# RNA-interacting peptides captured by UV cross-linking from R6/2 Huntington's disease mouse brain cells (1 to 179 of 358)

Brain cells from R6/2 mice, which express a huntingtin fragment with an expanded polyglutamine tract, were dissociated hemisphere by hemisphere. One hemisphere was UV-irradiated at 254 nm to cross-link proteins to bound RNA, and the other was not irradiated. Polyadenylated RNA with its cross-linked peptides was pulled down on oligo(dT) beads after LysC digestion, so that the peptides detected represent RNA-contacting regions.

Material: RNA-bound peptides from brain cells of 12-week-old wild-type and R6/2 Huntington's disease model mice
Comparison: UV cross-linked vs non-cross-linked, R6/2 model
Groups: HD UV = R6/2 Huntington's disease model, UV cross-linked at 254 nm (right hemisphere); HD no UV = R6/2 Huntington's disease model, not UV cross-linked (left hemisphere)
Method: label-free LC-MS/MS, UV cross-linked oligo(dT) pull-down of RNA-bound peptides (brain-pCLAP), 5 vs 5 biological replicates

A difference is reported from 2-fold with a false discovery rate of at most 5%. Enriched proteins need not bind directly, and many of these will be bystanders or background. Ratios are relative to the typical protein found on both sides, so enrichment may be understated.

Of 1788 proteins tested, 358 were enriched.

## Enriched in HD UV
Gene	Accession	Description	Fold change	Replicates agreeing	q
Celf1	P28659	CUGBP Elav-like family member 1	2900x	5/5	2e-08
Rbm15	Q0VBL3	RNA-binding protein 15	1700x	5/5	8e-09
Raly	Q64012	RNA-binding protein Raly	1700x	5/5	3e-08
Prrc2a	Q7TSC1	Protein PRRC2A	1000x	5/5	1e-07
Mrpl41	Q9CQN7	Large ribosomal subunit protein mL41	860x	5/5	7e-07
Fyttd1	Q91Z49	UAP56-interacting factor	770x	5/5	4e-08
Fubp3	A2AJ72	Far upstream element (FUSE) binding protein 3	750x	5/5	8e-09
Msi2	Q920Q6	RNA-binding protein Musashi homolog 2	680x	5/5	4e-07
Ptbp2	Q91Z31	Polypyrimidine tract-binding protein 2	670x	5/5	6e-07
Rbfox3	Q8BIF2	RNA binding protein fox-1 homolog 3	650x	5/5	2e-08
Elavl4	Q61701	ELAV-like protein 4	600x	5/5	1e-09
Celf4	Q7TSY6	CUGBP Elav-like family member 4	550x	5/5	7e-07
Nova1	Q9JKN6	RNA-binding protein Nova-1	510x	5/5	4e-07
Chtop	Q9CY57	Chromatin target of PRMT1 protein	470x	5/5	5e-06
Elavl2	Q60899	ELAV-like protein 2	450x	5/5	3e-09
Elavl3	Q60900	ELAV-like protein 3	380x	5/5	9e-08
Habp4	Q9JKS5	Intracellular hyaluronan-binding protein 4	380x	5/5	1e-05
Hnrnpab	Q99020	Heterogeneous nuclear ribonucleoprotein A/B	360x	5/5	3e-07
Celf2	Q9Z0H4	CUGBP Elav-like family member 2	350x	5/5	4e-09
Ralyl	Q8BTF8	RNA-binding Raly-like protein	350x	5/5	2e-06
FAM120A	Q6A0A9	Constitutive coactivator of PPAR-gamma-like protein 1	350x	5/5	8e-09
Alyref	O08583	THO complex subunit 4	320x	5/5	6e-07
Rpl24	Q8BP67	Large ribosomal subunit protein eL24	300x	5/5	2e-06
Elavl1	P70372	ELAV-like protein 1	280x	5/5	1e-08
Rbm10	Q99KG3	RNA-binding protein 10	270x	5/5	7e-05
Znf326	O88291	DBIRD complex subunit ZNF326	270x	5/5	2e-05
Ssb	P32067	Lupus La protein homolog	270x	5/5	2e-05
Pum1	Q80U78	Pumilio homolog 1	270x	5/5	3e-05
Csde1	Q91W50	Cold shock domain-containing protein E1	270x	5/5	5e-09
Rps15	P62843	Small ribosomal subunit protein uS19	250x	5/5	5e-05
Ncl	P09405	Nucleolin	250x	5/5	5e-09
Rbm14	Q8C2Q3	RNA-binding protein 14	240x	5/5	1e-07
Srsf2	Q62093	Serine/arginine-rich splicing factor 2	220x	5/5	2e-06
Khsrp	Q3U0V1	Far upstream element-binding protein 2	210x	5/5	1e-08
Larp1	Q6ZQ58	La-related protein 1	210x	5/5	1e-06
Srsf7	Q8BL97	Serine/arginine-rich splicing factor 7	210x	5/5	5e-09
Upf1	Q9EPU0	Regulator of nonsense transcripts 1	200x	5/5	4e-07
Rbm22	Q8BHS3	Pre-mRNA-splicing factor RBM22	200x	5/5	6e-08
Rps2	P25444	Small ribosomal subunit protein uS5	190x	5/5	5e-07
Khdrbs3	Q9R226	KH domain-containing, RNA-binding, signal transduction-associated protein 3	190x	5/5	4e-06
Fam120c	Q8C3F2	Constitutive coactivator of PPAR-gamma-like protein 2	180x	5/5	6e-09
Hnrnpc	Q9Z204	Heterogeneous nuclear ribonucleoproteins C1/C2	180x	5/5	2e-08
Serbp1	Q9CY58	SERPINE1 mRNA-binding protein 1	160x	5/5	2e-07
G3bp2	P97379	Ras GTPase-activating protein-binding protein 2	160x	5/5	7e-08
Dhx30	Q99PU8	ATP-dependent RNA helicase DHX30	160x	5/5	2e-06
Hnrnph3	D3Z3N4	Heterogeneous nuclear ribonucleoprotein H3	150x	5/5	5e-09
Msi1	Q61474	RNA-binding protein Musashi homolog 1	150x	5/5	0.002
Rps24	P62849	Small ribosomal subunit protein eS24	150x	5/5	2e-06
Syncrip	Q7TMK9	Heterogeneous nuclear ribonucleoprotein Q	150x	5/5	1e-07
Mrps5	Q99N87	Small ribosomal subunit protein uS5m	140x	5/5	4e-06
Nova2	A0A1W2P872	RNA-binding protein Nova-2	140x	5/5	7e-05
Poldip3	Q8BG81	Polymerase delta-interacting protein 3	140x	5/5	9e-07
Srsf6	Q3TWW8	Serine/arginine-rich splicing factor 6	140x	5/5	3e-06
Rbm26	Q6NZN0	RNA-binding protein 26	130x	5/5	2e-06
Mrps30	Q9D0G0	Large ribosomal subunit protein mL65	120x	5/5	3e-08
Tial1	P70318	Nucleolysin TIAR	120x	5/5	4e-08
Fubp1	Q91WJ8	Far upstream element-binding protein 1	120x	5/5	7e-07
Pspc1	Q8R326	Paraspeckle component 1	120x	5/5	3e-09
Ythdf3	Q8BYK6	YTH domain-containing family protein 3	120x	5/5	8e-05
Hnrnpll	Q921F4	Heterogeneous nuclear ribonucleoprotein L-like	120x	5/5	1e-05
Purb	O35295	Transcriptional regulator protein Pur-beta	100x	5/5	2e-08
Cstf2	Q8BIQ5	Cleavage stimulation factor subunit 2	100x	5/5	4e-06
Hnrnpdl	D3YTQ3	Heterogeneous nuclear ribonucleoprotein D-like	100x	5/5	1e-08
Rbmxl1	Q91VM5	RNA binding motif protein, X-linked-like-1	100x	5/5	1e-08
Hnrnpa1	P49312	Heterogeneous nuclear ribonucleoprotein A1	99x	5/5	3e-07
Rbmx	Q9WV02	RNA-binding motif protein, X chromosome	98x	5/5	2e-07
Pabpc4	Q6PHQ9	Polyadenylate-binding protein	88x	5/5	6e-07
Cpeb3	Q7TN99	Cytoplasmic polyadenylation element-binding protein 3	88x	5/5	6e-06
Myef2	Q8C854	Myelin expression factor 2	87x	5/5	1e-09
Lsm14a	Q8K2F8	Protein LSM14 homolog A	82x	5/5	7e-06
Dazap1	Q9JII5	DAZ-associated protein 1	82x	5/5	6e-06
Grsf1	Q8C5Q4	G-rich sequence factor 1	82x	5/5	1e-05
Rbm15b	Q6PHZ5	Putative RNA-binding protein 15B	82x	5/5	1e-07
Hnrnpa2b1	O88569	Heterogeneous nuclear ribonucleoproteins A2/B1	81x	5/5	2e-08
Snd1	Q78PY7	Staphylococcal nuclease domain-containing protein 1	80x	5/5	4e-05
Nono	Q99K48	Non-POU domain-containing octamer-binding protein	79x	5/5	6e-08
Ilf3	Q9Z1X4	Interleukin enhancer-binding factor 3	77x	5/5	2e-06
Srsf1	Q6PDM2	Serine/arginine-rich splicing factor 1	75x	5/5	9e-09
Rbm27	Q5SFM8	RNA-binding protein 27	74x	5/5	1e-05
Pabpn1	Q8CCS6	Polyadenylate-binding protein 2	74x	5/5	0.0002
Pcbp2	Q61990	Poly(rC)-binding protein 2	73x	5/5	8e-09
Rpl18a	P62717	Large ribosomal subunit protein eL20	70x	5/5	8e-06
Srsf12	A3KG57	Serine and arginine-rich splicing factor 12	69x	5/5	6e-07
Pabpc1	P29341	Polyadenylate-binding protein 1	68x	5/5	7e-08
Larp4	Q8BWW4	La-related protein 4	68x	5/5	5e-06
Fus	P56959	RNA-binding protein FUS	68x	5/5	0.0001
Ptbp1	P17225	Polypyrimidine tract-binding protein 1	64x	5/5	1e-08
Hnrnpd	Q60668	Heterogeneous nuclear ribonucleoprotein D0	64x	5/5	6e-09
Rpl22	P67984	Large ribosomal subunit protein eL22	64x	5/5	1e-05

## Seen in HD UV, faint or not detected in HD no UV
Gene	Protein id	Protein	Replicates detected
Celf6	Q7TN33	CUGBP Elav-like family member 6	5/5
Ybx1	P62960	Y-box-binding protein 1	5/5
Rbm3	O89086	RNA-binding protein 3	5/5
Mbnl1	Q9JKP5	Muscleblind-like protein 1	5/5
Tbrg4	Q91YM4	FAST kinase domain-containing protein 4	5/5
Ybx3	Q9JKB3	Y-box-binding protein 3	5/5
Zc3h11a	Q6NZF1	Zinc finger CCCH domain-containing protein 11A	5/5
Fau	P62862	Ubiquitin-like FUBI-ribosomal protein eS30 fusion protein	5/5
Fxr1	Q61584	RNA-binding protein FXR1	5/5
Lsm14b	Q8CGC4	Protein LSM14 homolog B	5/5
Stau2	Q8CJ67	Double-stranded RNA-binding protein Staufen homolog 2	5/5
Phf5a	P83870	PHD finger-like domain-containing protein 5A	5/5
Mbnl2	Q8C181	Muscleblind-like protein 2	5/5
Ptcd2	Q8R3K3	Pentatricopeptide repeat-containing protein 2, mitochondrial	5/5
Cnbp	P53996	CCHC-type zinc finger nucleic acid binding protein	5/5
Tra2a	Q6PFR5	Transformer-2 protein homolog alpha	5/5
Celf5	D3Z4T1	CUGBP, Elav-like family member 5	5/5
Mrpl19	Q9D338	Large ribosomal subunit protein bL19m	5/5
Ppp1r10	Q80W00	Serine/threonine-protein phosphatase 1 regulatory subunit 10	5/5
R3hdm1	Q80ZH9	R3H domain containing 1	5/5
Rbm6	S4R1W5	RNA binding motif protein 6	5/5
Cpeb4	Q7TN98	Cytoplasmic polyadenylation element-binding protein 4	5/5
Sec61b	Q9CQS8	Protein transport protein Sec61 subunit beta	5/5
R3hdm2	Q80TM6	R3H domain-containing protein 2	5/5
Dus3l	Q91XI1	tRNA-dihydrouridine(47) synthase [NAD(P)(+)]-like	5/5
Mex3c	Q05A36	RNA-binding E3 ubiquitin-protein ligase MEX3C	4/5
Usp10	P52479	Ubiquitin carboxyl-terminal hydrolase 10	4/5
Sf3b4	Q8QZY9	Splicing factor 3B subunit 4	5/5
Khdrbs2	Q9WU01	KH domain-containing, RNA-binding, signal transduction-associated protein 2	5/5
Dad1	P61804	Dolichyl-diphosphooligosaccharide--protein glycosyltransferase subunit DAD1	5/5
Celf3	Q8CIN6	CUGBP Elav-like family member 3	5/5
Cpeb2	E9Q5X2	Cytoplasmic polyadenylation element binding protein 2	5/5
Wdr33	Q8K4P0	pre-mRNA 3' end processing protein WDR33	5/5
Cstf2t	Q8C7E9	Cleavage stimulation factor subunit 2 tau variant	5/5
Ewsr1	Q61545	RNA-binding protein EWS	5/5
Rbms1	Q91W59	RNA-binding motif, single-stranded-interacting protein 1	5/5
Mrps7	Q80X85	Small ribosomal subunit protein uS7m	4/5
Fmr1	P35922	Fragile X messenger ribonucleoprotein 1	5/5
Pcbp4	P57724	Poly(rC)-binding protein 4	5/5
Tcf25	Q8R3L2	Ribosome quality control complex subunit TCF25	4/5
Rbms2	Q8VC70	RNA-binding motif, single-stranded-interacting protein 2	5/5
Unk	Q8BL48	RING finger protein unkempt homolog	5/5
Rpusd4	Q9CWX4	Pseudouridylate synthase RPUSD4, mitochondrial	5/5
Tdrd3	Q91W18	Tudor domain-containing protein 3	5/5
Mrpl47	Q8K2Y7	Large ribosomal subunit protein uL29m	4/5
Akap8l	Q9R0L7	A-kinase anchor protein 8-like	5/5
Srrt	Q99MR6	Serrate RNA effector molecule homolog	4/5
Ccdc9	Q8VC31	Coiled-coil domain-containing protein 9	5/5
Mrpl2	Q9D773	Large ribosomal subunit protein uL2m	5/5
Atxn2l	Q7TQH0	Ataxin-2-like protein	5/5
Mrpl3	Q99N95	Large ribosomal subunit protein uL3m	5/5
Patl1	Q3TC46	Protein PAT1 homolog 1	5/5
Mrpl57	Q9CQF8	Large ribosomal subunit protein mL63	5/5
Rbm4b	Q8VE92	RNA-binding protein 4B	5/5
Nacad	Q5SWP3	NAC-alpha domain-containing protein 1	5/5
Rpl21	O09167	Large ribosomal subunit protein eL21	4/5
Sart3	Q9JLI8	Spliceosome associated factor 3, U4/U6 recycling protein	4/5
Mettl16	Q9CQG2	RNA N(6)-adenosine-methyltransferase METTL16	5/5
Polr2b	Q8CFI7	DNA-directed RNA polymerase II subunit RPB2	5/5
Rbm7	Q9CQT2	RNA-binding protein 7	5/5
Mov10	P23249	Putative helicase MOV-10	5/5
Stt3a	P46978	Dolichyl-diphosphooligosaccharide--protein glycosyltransferase subunit STT3A	5/5
Mrps11	Q9DCA2	Small ribosomal subunit protein uS11m	4/5
Prrc2b	F8WHT3	Proline-rich coiled-coil 2B	5/5
Mrps18a	Q99N85	Large ribosomal subunit protein mL66	5/5
Ythdf1	P59326	YTH domain-containing family protein 1	4/5
Ythdc1	E9Q5K9	YTH domain-containing protein 1	5/5
Dgat1	Q9Z2A7	Diacylglycerol O-acyltransferase 1	5/5
Otud4	B2RRE7	OTU domain-containing protein 4	4/5
Rpl23a	P62751	Large ribosomal subunit protein uL23	5/5
Rpl22l1	Q9D7S7	Ribosomal protein eL22-like 1	5/5
Ttn	A2ASS6	Titin	4/5
Cpeb1	P70166	Cytoplasmic polyadenylation element-binding protein 1	5/5
Tusc3	Q8BTV1	Dolichyl-diphosphooligosaccharide--protein glycosyltransferase subunit TUSC3	5/5
Ncbp3	Q8BZR9	Nuclear cap-binding protein subunit 3	4/5
Zc3h18	Q0P678	Zinc finger CCCH domain-containing protein 18	5/5
Srsf9	Q9D0B0	Serine/arginine-rich splicing factor 9	4/5
Rbm47	Q91WT8	RNA-binding protein 47	4/5
Cars1	Q9ER72	Cysteine--tRNA ligase, cytoplasmic	5/5
Spen	Q62504	Msx2-interacting protein	5/5
Secisbp2l	Q6A098	Selenocysteine insertion sequence-binding protein 2-like	5/5
Cpsf4	Q8BQZ5	Cleavage and polyadenylation specificity factor subunit 4	5/5
Pdcd11	Q6NS46	Protein RRP5 homolog	5/5
Nfx1	B1AY10	Transcriptional repressor NF-X1	5/5
Ctif	Q6PEE2	CBP80/20-dependent translation initiation factor	5/5
Mrpl17	Q9D8P4	Large ribosomal subunit protein bL17m	5/5
Cnot2	Q8C5L3	CCR4-NOT transcription complex subunit 2	4/5
Rbm8a	Q9CWZ3	RNA-binding protein 8A	5/5
Znf385a	Q8VD12	Zinc finger protein 385A	5/5
Safb2	Q80YR5	Scaffold attachment factor B2	5/5

The UV-dependent set consists mainly of established RNA-binding proteins. These include the neuronal splicing regulators Nova1, Rbfox3, Ptbp2, Celf4 and the neuronal ELAV-like proteins Elavl2, Elavl3 and Elavl4, along with Msi2, Mbnl1, Mbnl2, Stau2 and Fxr1. Very high fold changes arise because these peptides are barely detected without cross-linking.